**RAN (GTP-binding nuclear protein Ran) in Gallus gallus**

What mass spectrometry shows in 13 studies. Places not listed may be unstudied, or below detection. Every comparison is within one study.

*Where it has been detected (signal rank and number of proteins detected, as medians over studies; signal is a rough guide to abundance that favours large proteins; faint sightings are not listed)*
  brain; rank 87 of 6300 (1 study)
  midbrain; rank 95 of 5800 (1 study)
  DT40 cells; rank 90 of 5100 (2 studies, 76 to 100)
  DF-1 cells (Gallus gallus with Infectious bursal disease virus); rank 120 of 2900 (1 study)
  DF-1 cells; rank 140 of 2800 (1 study)
  liver; rank 200 of 3300 (2 studies, 180 to 220)
  skeletal muscle; rank 130 of 1000 (1 study)
  upper beak epithelium; rank 240 of 1500 (1 study)
  egg tooth; rank 240 of 1400 (1 study)
  embryonic fibroblasts; rank 350 of 2300 (1 study)
  breast muscle; rank 410 of 1300 (1 study)
  bursa of Fabricius (Gallus gallus with Reticuloendotheliosis virus); rank 940 of 5600 (1 study)
  blood plasma; rank 400 of 660 (1 study)

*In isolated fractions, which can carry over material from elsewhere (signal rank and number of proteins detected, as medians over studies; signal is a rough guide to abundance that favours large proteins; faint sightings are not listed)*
  DT40 cells, chromatin; rank 43 of 4200 (1 study)

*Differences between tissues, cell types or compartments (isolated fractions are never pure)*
  migrasomes (collagen) vs cell body — Gallus gallus embryo cells — 1.4-fold lower (n=3)
  migrasomes (trypsin) vs cell body — Gallus gallus embryo cells — 1.6-fold lower (n=2)